# Mapk4 (Mitogen-activated protein kinase 4) in Mus musculus

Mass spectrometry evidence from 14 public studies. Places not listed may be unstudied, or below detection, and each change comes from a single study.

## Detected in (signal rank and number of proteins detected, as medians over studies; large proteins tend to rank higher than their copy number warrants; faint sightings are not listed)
brain | #4100 of 7600 (2 studies, 3200 to 4900)
striatum | #4400 of 8300 (2 studies, 4200 to 4500)
retina | #4300 of 6700 (2 studies, 3900 to 4600)
femur | #4100 of 6200 (1 study)
primary neurons | #5000 of 9200 (1 study)
brain endothelial cells | #4500 of 7200 (1 study)

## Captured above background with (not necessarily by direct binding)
astrocyte TurboID pull-down vs tdTomato control pull-down, both PBS-injected — streptavidin pull-downs of biotinylated proteins from cortex of adult mice with astrocyte-specific AAV expression — quantified only in TurboID PBS (n=3)

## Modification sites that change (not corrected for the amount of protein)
S186 phosphorylation (Q6P5G0): etoposide (0.5 µM, 4 h) vs untreated — mouse embryonic stem cells grown in SILAC medium — 1.6-fold higher (n=2)
S408 and/or S411 phosphorylation (Q6P5G0): 72 h of epiblast-like cell induction vs untreated — mouse embryonic stem cells (E14TG2a) differentiated towards epiblast-like cells — 3.7-fold higher (n=4)
S430 phosphorylation (Q6P5G0): pilocarpine-induced status epilepticus vs mock treatment, both 24 h after, diazepam given to both — hippocampus of adult male C57BL/6N mice — 1.4-fold higher (n=4)
S504 phosphorylation (Q6P5G0): 450 mOsm/l medium vs 350 mOsm/l control, both at 37 °C — quiescent primary lung fibroblasts from mice, grown to confluence in culture — 1.5-fold higher (n=2)